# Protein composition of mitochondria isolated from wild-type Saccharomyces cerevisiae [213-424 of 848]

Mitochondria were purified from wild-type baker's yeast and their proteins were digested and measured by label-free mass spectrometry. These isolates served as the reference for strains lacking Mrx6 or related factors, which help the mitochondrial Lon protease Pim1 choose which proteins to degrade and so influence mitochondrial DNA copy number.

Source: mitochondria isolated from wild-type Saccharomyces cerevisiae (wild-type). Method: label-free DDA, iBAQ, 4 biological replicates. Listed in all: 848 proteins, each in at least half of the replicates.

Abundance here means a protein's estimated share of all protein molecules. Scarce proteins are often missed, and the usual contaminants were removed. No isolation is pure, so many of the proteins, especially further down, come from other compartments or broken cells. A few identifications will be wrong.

| rank | symbol | protein | abundance (%) | annotated in |
| --- | --- | --- | --- | --- |
| 213 | AAT2 | Aspartate aminotransferase, cytoplasmic | 0.054 | cytoplasm and peroxisome |
| 214 | MRPL40 | Large ribosomal subunit protein uL24m | 0.054 | mitochondrion |
| 215 | FSF1 | Sideroflexin FSF1 | 0.054 | mitochondrion |
| 216 | HFD1 | Fatty aldehyde dehydrogenase HFD1 | 0.054 | lipid droplet and mitochondrion |
| 217 | CBP4 | Assembly factor CBP4 | 0.054 | mitochondrion |
| 218 | YGR021W | Probable transcriptional regulatory protein HAH1 | 0.053 | mitochondrion |
| 219 | DPM1 | Dolichol-phosphate mannosyltransferase | 0.052 | endoplasmic reticulum |
| 220 | MRPS35 | Small ribosomal subunit protein mS45 | 0.052 | mitochondrion |
| 221 | PAM17 | Presequence translocated-associated motor subunit PAM17, mitochondrial | 0.052 | mitochondrion |
| 222 | MBA1 | Inner membrane mitoribosome receptor MBA1, mitochondrial | 0.052 | mitochondrion |
| 223 | AIM24 | Altered inheritance of mitochondria protein 24, mitochondrial | 0.051 | mitochondrion |
| 224 | MRPS8 | Small ribosomal subunit protein uS8m | 0.05 | mitochondrion |
| 225 | CBP3 | Protein CBP3, mitochondrial | 0.05 | mitochondrion |
| 226 | MRPL19 | Large ribosomal subunit protein uL11m | 0.05 | mitochondrion |
| 227 | ECM19 | Protein ECM19 | 0.05 | mitochondrion |
| 228 | ADY2 | Accumulation of dyads protein 2 | 0.05 | cell membrane and vacuole |
| 229 | NDE2 | External NADH-ubiquinone oxidoreductase 2, mitochondrial | 0.049 | mitochondrion |
| 230 | CMC1 | COX assembly mitochondrial protein | 0.049 | mitochondrion |
| 231 | MRPS9 | Small ribosomal subunit protein uS9m | 0.049 | mitochondrion |
| 232 | SDH5 | Succinate dehydrogenase assembly factor 2, mitochondrial | 0.049 | mitochondrion |
| 233 | COX19 | Cytochrome c oxidase assembly protein COX19 | 0.049 | cytoplasm and mitochondrion |
| 234 | ARG7 | Arginine biosynthesis bifunctional protein ArgJ, mitochondrial | 0.049 | mitochondrion |
| 235 | MRPL17 | Large ribosomal subunit protein mL46 | 0.048 | mitochondrion |
| 236 | FPR1 | FK506-binding protein 1 | 0.048 | cytoplasm and mitochondrion |
| 237 | MRPS28 | Small ribosomal subunit protein uS15m | 0.048 | mitochondrion |
| 238 | FIS1 | Mitochondrial fission 1 protein | 0.047 | mitochondrion |
| 239 | PET123 | Small ribosomal subunit protein mS26 | 0.047 | mitochondrion |
| 240 | MIS1 | C-1-tetrahydrofolate synthase, mitochondrial | 0.047 | mitochondrion |
| 241 | FMP41 | Oxaloacetate tautomerase FMP41, mitochondrial | 0.047 | mitochondrion |
| 242 | MRPL25 | Large ribosomal subunit protein mL59 | 0.046 | mitochondrion |
| 243 | COA1 | Cytochrome c oxidase assembly factor 1 | 0.046 | mitochondrion |
| 244 | MGM101 | Mitochondrial genome maintenance protein MGM101 | 0.046 | mitochondrion |
| 245 | KAR2 | Endoplasmic reticulum chaperone BiP | 0.045 | endoplasmic reticulum |
| 246 | MRPL24 | Large ribosomal subunit protein bL28m | 0.045 | mitochondrion |
| 247 | RSM7 | Small ribosomal subunit protein uS7m | 0.045 | mitochondrion |
| 248 | POT1 | 3-ketoacyl-CoA thiolase, peroxisomal | 0.045 | peroxisome and mitochondrion |
| 249 | TDH3 | Glyceraldehyde-3-phosphate dehydrogenase 3 | 0.043 | cytoplasm and mitochondrion |
| 250 | POS5 | NADH kinase POS5, mitochondrial | 0.043 | mitochondrion |
| 251 | YGL041W-A | Uncharacterized protein YGL041W-A, mitochondrial | 0.043 | mitochondrion |
| 252 | MRPL20 | Large ribosomal subunit protein mL58 | 0.042 | mitochondrion |
| 253 | RRF1 | Ribosome-recycling factor, mitochondrial | 0.042 | mitochondrion |
| 254 | FMC1 | ATP synthase assembly factor FMC1, mitochondrial | 0.042 | mitochondrion |
| 255 | MRP49 | Large ribosomal subunit protein mL61 | 0.042 | mitochondrion |
| 256 | SDH3 | Succinate dehydrogenase [ubiquinone] cytochrome b subunit, mitochondrial | 0.042 | mitochondrion |
| 257 | COA6 | Cytochrome c oxidase assembly factor 6 | 0.042 | cytoplasm and nucleus |
| 258 | PIM1 | Lon protease homolog, mitochondrial | 0.042 | mitochondrion |
| 259 | LYS4 | Homoaconitase, mitochondrial | 0.042 | mitochondrion |
| 260 | FAA1 | Long-chain-fatty-acid--CoA ligase 1 | 0.041 | lipid droplet and cell membrane |
| 261 | MAS1 | Mitochondrial-processing peptidase subunit beta | 0.041 | mitochondrion |
| 262 | COX16 | Cytochrome c oxidase assembly protein COX16, mitochondrial | 0.041 | mitochondrion |
| 263 | FMP10 | Uncharacterized mitochondrial membrane protein FMP10 | 0.041 | mitochondrion |
| 264 | MRPL11 | Large ribosomal subunit protein uL10m | 0.04 | mitochondrion |
| 265 | MDM38 | Mitochondrial distribution and morphology protein 38 | 0.04 | mitochondrion |
| 266 | EHD3 | Small ribosomal subunit protein mS47 | 0.04 | mitochondrion |
| 267 | APE2 | Aminopeptidase 2, mitochondrial | 0.039 | periplasm and cytoplasm |
| 268 | ERV1 | Mitochondrial FAD-linked sulfhydryl oxidase ERV1 | 0.039 | mitochondrion |
| 269 | YME1 | Mitochondrial inner membrane i-AAA protease supercomplex subunit YME1 | 0.039 | mitochondrion |
| 270 | RSM23 | Small ribosomal subunit protein mS29 | 0.039 | mitochondrion |
| 271 | MSC6 | Meiotic sister-chromatid recombination protein 6, mitochondrial | 0.039 | mitochondrion |
| 272 | MRPL28 | Large ribosomal subunit protein mL40 | 0.039 | mitochondrion |
| 273 | RSM19 | Small ribosomal subunit protein uS19m | 0.038 | mitochondrion |
| 274 | MRP20 | Large ribosomal subunit protein uL23m | 0.038 | mitochondrion |
| 275 | MRPL15 | Large ribosomal subunit protein mL57 | 0.038 | mitochondrion |
| 276 | ATG44 | Mitofissin | 0.038 | mitochondrion and vacuole |
| 277 | ACO2 | Homocitrate dehydratase, mitochondrial | 0.037 | mitochondrion |
| 278 | AIM18 | Altered inheritance of mitochondria protein 18, mitochondrial | 0.037 | mitochondrion |
| 279 | PET191 | Mitochondrial protein PET191 | 0.037 | mitochondrion |
| 280 | MRPL50 | Large ribosomal subunit protein bL9m | 0.037 | mitochondrion |
| 281 | ISU1 | Iron sulfur cluster assembly protein 1, mitochondrial | 0.036 | mitochondrion |
| 282 | DUG1 | Cys-Gly metallodipeptidase DUG1 | 0.036 | cytoplasm and mitochondrion |
| 283 | PST2 | Protoplast secreted protein 2 | 0.036 | secreted |
| 284 | ZEO1 | Protein ZEO1 | 0.036 | cell membrane |
| 285 | RSM24 | Small ribosomal subunit protein mS35 | 0.035 | mitochondrion |
| 286 | ATO3 | Ammonia transport outward protein 3 | 0.035 | cell membrane |
| 287 | FMP16 | Protein FMP16, mitochondrial | 0.034 | mitochondrion |
| 288 | MPC3 | Mitochondrial pyruvate carrier 3 | 0.034 | mitochondrion |
| 289 | PTC7 | Protein phosphatase 2C homolog 7, mitochondrial | 0.034 | mitochondrion |
| 290 | ERG2 | C-8 sterol isomerase ERG2 | 0.034 | endoplasmic reticulum |
| 291 | IMG1 | Large ribosomal subunit protein bL19m | 0.034 | mitochondrion |
| 292 | RSM28 | Small ribosomal subunit protein mS46 | 0.033 | mitochondrion |
| 293 | COQ1 | Hexaprenyl pyrophosphate synthase, mitochondrial | 0.033 | mitochondrion |
| 294 | MRP21 | Small ribosomal subunit protein bS21m | 0.033 | mitochondrion |
| 295 | ATP12 | Protein ATP12, mitochondrial | 0.033 | mitochondrion |
| 296 | INA17 | Inner membrane assembly complex subunit 17 | 0.032 | mitochondrion |
| 297 | RSM27 | Small ribosomal subunit protein mS33 | 0.032 | mitochondrion |
| 298 | SEC4 | Ras-related protein SEC4 | 0.032 | cytoplasmic vesicle and secretory vesicle membrane |
| 299 | MRH1 | Protein MRH1 | 0.032 | cell membrane and mitochondrion |
| 300 | CAT5 | 5-demethoxyubiquinone hydroxylase, mitochondrial | 0.032 | mitochondrion |
| 301 | MRPS5 | Small ribosomal subunit protein uS5m | 0.032 | mitochondrion |
| 302 | MRPL31 | Large ribosomal subunit protein mL60 | 0.032 | mitochondrion |
| 303 | MRP7 | Large ribosomal subunit protein bL27m | 0.031 | mitochondrion |
| 304 | MRPL49 | Large ribosomal subunit protein bL21m | 0.031 | mitochondrion |
| 305 | CMC2 | COX assembly mitochondrial protein 2 | 0.031 | mitochondrion |
| 306 | NUC1 | Mitochondrial nuclease | 0.031 | mitochondrion |
| 307 | JAC1 | J-type co-chaperone JAC1, mitochondrial | 0.031 | mitochondrion |
| 308 | CYM1 | Presequence protease, mitochondrial | 0.031 | mitochondrion |
| 309 | FUN14 | Protein FUN14 | 0.031 | membrane |
| 310 | MRPL10 | Large ribosomal subunit protein uL15m | 0.03 | mitochondrion |
| 311 | LEU9 | 2-isopropylmalate synthase 2, mitochondrial | 0.03 | mitochondrion |
| 312 | YKR070W | Mitochondrial hydrolase YKR070W | 0.03 | mitochondrion |
| 313 | MSP1 | Outer mitochondrial transmembrane helix translocase | 0.03 | mitochondrion and peroxisome |
| 314 | MRPL7 | Large ribosomal subunit protein uL5m | 0.03 | mitochondrion |
| 315 | POX1 | Acyl-coenzyme A oxidase | 0.03 | peroxisome |
| 316 | IDP3 | Isocitrate dehydrogenase [NADP] | 0.03 |  |
| 317 | MRPL33 | Large ribosomal subunit protein uL30m | 0.03 | mitochondrion |
| 318 | YMC1 | Mitochondrial glycine transporter YMC1 | 0.03 | mitochondrion |
| 319 | TIM21 | Mitochondrial import inner membrane translocase subunit TIM21 | 0.029 | mitochondrion |
| 320 | MIA40 | Mitochondrial intermembrane space import and assembly protein 40 | 0.029 | mitochondrion |
| 321 | AFG1 | Protein AFG1 | 0.029 |  |
| 322 | DIC1 | Mitochondrial dicarboxylate transporter | 0.029 | mitochondrion |
| 323 | SSQ1 | Iron-sulfur cluster biogenesis chaperone, mitochondrial | 0.028 | mitochondrion |
| 324 | GPM1 | Phosphoglycerate mutase 1 | 0.028 | cytoplasm and mitochondrion |
| 325 | TES1 | Peroxisomal acyl-coenzyme A thioester hydrolase 1 | 0.028 | peroxisome |
| 326 | CBP6 | Cytochrome B pre-mRNA-processing protein 6 | 0.028 | mitochondrion |
| 327 | NAM9 | Small ribosomal subunit protein uS4m | 0.028 | mitochondrion |
| 328 | MRPS12 | Small ribosomal subunit protein uS12m | 0.028 | mitochondrion |
| 329 | SCO1 | Protein SCO1, mitochondrial | 0.027 | mitochondrion |
| 330 | SPS19 | Peroxisomal 2,4-dienoyl-CoA reductase SPS19 [(3E)-enoyl-CoA-producing] | 0.027 | peroxisome |
| 331 | COX23 | Cytochrome c oxidase-assembly factor COX23, mitochondrial | 0.027 | cytoplasm and mitochondrion |
| 332 | SDH6 | Succinate dehydrogenase assembly factor 1, mitochondrial | 0.027 | mitochondrion |
| 333 | TKL1 | Transketolase 1 | 0.027 |  |
| 334 | MRPL9 | Large ribosomal subunit protein uL3m | 0.027 | mitochondrion |
| 335 | FPR2 | Peptidyl-prolyl cis-trans isomerase FPR2 | 0.026 | endoplasmic reticulum |
| 336 | YME2 | Mitochondrial escape protein 2 | 0.026 | mitochondrion |
| 337 | YFH1 | Frataxin homolog, mitochondrial | 0.026 | mitochondrion |
| 338 | BOL3 | BolA-like protein 3 | 0.026 | mitochondrion |
| 339 | COQ9 | Ubiquinone biosynthesis protein COQ9, mitochondrial | 0.026 | mitochondrion |
| 340 | MRPL16 | Large ribosomal subunit protein uL16m | 0.026 | mitochondrion |
| 341 | VAR1 | Small ribosomal subunit protein uS3m | 0.026 | mitochondrion |
| 342 | MZM1 | Mitochondrial zinc maintenance protein 1, mitochondrial | 0.026 | mitochondrion |
| 343 | TIM54 | Mitochondrial import inner membrane translocase subunit TIM54 | 0.026 | mitochondrion |
| 344 | COX20 | Cytochrome c oxidase assembly protein COX20, mitochondrial | 0.026 | mitochondrion |
| 345 | CMC4 | Cx9C motif-containing protein 4, mitochondrial | 0.026 | mitochondrion |
| 346 | MHR1 | Large ribosomal subunit protein mL67 | 0.026 | nucleus and mitochondrion |
| 347 | MRPL27 | Large ribosomal subunit protein mL41 | 0.025 | mitochondrion |
| 348 | TIM12 | Mitochondrial import inner membrane translocase subunit TIM12 | 0.025 | mitochondrion |
| 349 | MRP51 | Small ribosomal subunit protein bS1m | 0.025 | mitochondrion |
| 350 | AIM19 | Altered inheritance of mitochondria protein 19, mitochondrial | 0.025 | mitochondrion |
| 351 | YPT32 | GTP-binding protein YPT32/YPT11 | 0.025 | Golgi |
| 352 | MSY1 | Tyrosine--tRNA ligase, mitochondrial | 0.025 | mitochondrion |
| 353 | FAA2 | Long-chain-fatty-acid--CoA ligase 2 | 0.025 | cytoplasm and peroxisome |
| 354 | MRPL37 | Large ribosomal subunit protein mL54 | 0.024 | mitochondrion |
| 355 | BNA4 | Kynurenine 3-monooxygenase | 0.024 | mitochondrion |
| 356 | NCA2 | Nuclear control of ATPase protein 2 | 0.024 | mitochondrion |
| 357 | YDR061W | Uncharacterized ABC transporter ATP-binding protein YDR061W | 0.023 | mitochondrion |
| 358 | AIM36 | Altered inheritance of mitochondria protein 36, mitochondrial | 0.023 | mitochondrion |
| 359 | PEX11 | Peroxisomal membrane protein PMP27 | 0.023 | peroxisome |
| 360 | JEN1 | Carboxylic acid transporter protein homolog | 0.023 | membrane |
| 361 | SAM50 | Sorting assembly machinery 50 kDa subunit | 0.023 | mitochondrion |
| 362 | ATP11 | Protein ATP11, mitochondrial | 0.022 | mitochondrion |
| 363 | IMG2 | Large ribosomal subunit protein mL49 | 0.022 | mitochondrion |
| 364 | PIC2 | Mitochondrial phosphate carrier protein 2 | 0.022 | mitochondrion |
| 365 | PBI2 | Protease B inhibitor 2 | 0.022 | cytoplasm |
| 366 | LIP5 | Lipoyl synthase, mitochondrial | 0.022 | mitochondrion |
| 367 | RMD9 | RNA-binding protein RMD9, mitochondrial | 0.022 | mitochondrion |
| 368 | ECM31 | 3-methyl-2-oxobutanoate hydroxymethyltransferase | 0.021 |  |
| 369 | TCD2 | tRNA threonylcarbamoyladenosine dehydratase 2 | 0.021 | mitochondrion |
| 370 | RML2 | Large ribosomal subunit protein uL2m | 0.021 | mitochondrion |
| 371 | MCY1 | Putative mitochondrial cysteine synthase | 0.021 | mitochondrion |
| 372 | CHA1 | Catabolic L-serine/threonine dehydratase | 0.021 | mitochondrion |
| 373 | COQ4 | Ubiquinone biosynthesis protein COQ4, mitochondrial | 0.021 | mitochondrion |
| 374 | CPR5 | Peptidyl-prolyl cis-trans isomerase D | 0.021 | endoplasmic reticulum |
| 375 | YOP1 | Protein YOP1 | 0.021 | endoplasmic reticulum and Golgi |
| 376 | MRPL4 | Large ribosomal subunit protein uL29m | 0.021 | mitochondrion |
| 377 | BCS1 | Mitochondrial chaperone BCS1 | 0.02 | mitochondrion |
| 378 | COX15 | Heme A synthase COX15 | 0.02 | mitochondrion |
| 379 | GLR1 | Glutathione reductase | 0.02 | cytoplasm and nucleus |
| 380 | RTN1 | Reticulon-like protein 1 | 0.02 | endoplasmic reticulum |
| 381 | YNR040W | Uncharacterized protein YNR040W | 0.02 |  |
| 382 | ISA2 | Iron-sulfur assembly protein 2 | 0.02 | mitochondrion |
| 383 | HNT1 | Adenosine 5'-monophosphoramidase HNT1 | 0.019 |  |
| 384 | RPL40B/RPL40A/RPS31/… | Ubiquitin-ribosomal protein eL40B fusion protein | 0.019 | cytoplasm and nucleus |
| 385 | EHT1 | Medium-chain fatty acid ethyl ester synthase/esterase 2 | 0.019 |  |
| 386 | YNR034W-A | Uncharacterized protein YNR034W-A | 0.019 | cytoplasm |
| 387 | MRPL22 | Large ribosomal subunit protein uL22m | 0.019 | mitochondrion |
| 388 | COQ6 | Ubiquinone biosynthesis monooxygenase COQ6, mitochondrial | 0.019 | mitochondrion |
| 389 | ERG9 | Squalene synthase ERG9 | 0.019 | endoplasmic reticulum and microsome |
| 390 | DIA4 | Serine--tRNA ligase, mitochondrial | 0.019 | mitochondrion |
| 391 | MPC1 | Mitochondrial pyruvate carrier 1 | 0.019 | mitochondrion |
| 392 | PTH2 | Peptidyl-tRNA hydrolase 2 | 0.019 | cytoplasm |
| 393 | PET117 | Protein PET117, mitochondrial | 0.018 | mitochondrion |
| 394 | GPD1 | Glycerol-3-phosphate dehydrogenase [NAD(+)] 1 | 0.018 | cytoplasm and peroxisome |
| 395 | YTA12 | Mitochondrial inner membrane m-AAA protease component YTA12 | 0.018 | mitochondrion |
| 396 | MTF1 | Mitochondrial transcription factor 1 | 0.018 | mitochondrion |
| 397 | ATP10 | Mitochondrial ATPase complex subunit ATP10 | 0.018 | mitochondrion |
| 398 | MTO1 | Mitochondrial translation optimization protein 1 | 0.018 | mitochondrion |
| 399 | MSF1 | Phenylalanine--tRNA ligase, mitochondrial | 0.018 | mitochondrion |
| 400 | MGM1 | Dynamin-like GTPase MGM1, mitochondrial | 0.017 | mitochondrion |
| 401 | YET1 | Endoplasmic reticulum transmembrane protein 1 | 0.017 | endoplasmic reticulum |
| 402 | YJU3 | Monoglyceride lipase | 0.017 | lipid droplet and cytoplasm |
| 403 | AIM11 | Altered inheritance of mitochondria protein 11 | 0.017 | membrane |
| 404 | TIM22 | Mitochondrial import inner membrane translocase subunit TIM22 | 0.017 | mitochondrion |
| 405 | MRPL51 | Large ribosomal subunit protein mL43 | 0.017 | mitochondrion |
| 406 | COX11 | Cytochrome c oxidase assembly protein COX11, mitochondrial | 0.017 | mitochondrion |
| 407 | YFR045W | Uncharacterized mitochondrial carrier YFR045W | 0.017 | mitochondrion |
| 408 | LAP3 | Cysteine proteinase 1, mitochondrial | 0.016 | cytoplasm and mitochondrion |
| 409 | PET54 | Protein PET54 | 0.016 | mitochondrion |
| 410 | MLS1 | Malate synthase 1 | 0.016 | peroxisome |
| 411 | TEF1 | Elongation factor 1-alpha | 0.016 | cytoplasm and cytoskeleton |
| 412 | YOR131C | Uncharacterized hydrolase YOR131C | 0.016 | cytoplasm and nucleus |
| 413 | SFH5 | Phosphatidylinositol transfer protein SFH5 | 0.016 | cytoplasm and endoplasmic reticulum |
| 414 | IFA38 | Very-long-chain 3-oxoacyl-CoA reductase | 0.016 | endoplasmic reticulum |
| 415 | RHO3 | GTP-binding protein RHO3 | 0.016 | cell membrane |
| 416 | FMP33 | Mitochondrial membrane protein FMP33 | 0.016 | mitochondrion |
| 417 | CYB5 | Cytochrome b5 | 0.016 | endoplasmic reticulum and microsome membrane |
| 418 | BNA3 | Probable kynurenine--oxoglutarate transaminase BNA3 | 0.016 | cytoplasm and mitochondrion |
| 419 | HYR1 | Glutathione peroxidase-like peroxiredoxin HYR1 | 0.016 | cytoplasm and mitochondrion |
| 420 | MDH2 | Malate dehydrogenase, cytoplasmic | 0.015 | cytoplasm |
| 421 | MCP1 | Mitochondrial adapter protein MCP1 | 0.015 | mitochondrion |
| 422 | TOM71 | Protein TOM71 | 0.015 | mitochondrion |
| 423 | PTC5 | [Pyruvate dehydrogenase [acetyl-transferring]]-phosphatase 1, mitochondrial | 0.015 | mitochondrion |
| 424 | AIM10 | Probable proline--tRNA ligase, mitochondrial | 0.015 | mitochondrion |